Title: Xenopus tropicalis LOC116406950 – Uncharacterized protein LOC116406950

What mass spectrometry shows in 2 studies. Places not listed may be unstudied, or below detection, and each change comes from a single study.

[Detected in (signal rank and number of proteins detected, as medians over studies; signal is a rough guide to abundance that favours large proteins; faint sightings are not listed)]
- stratum corneum | #150 of 290 (1 study)
- toe tip | #590 of 2300 (1 study)
- back skin | #880 of 2100 (1 study)
- toe tip with claw | #890 of 2100 (1 study)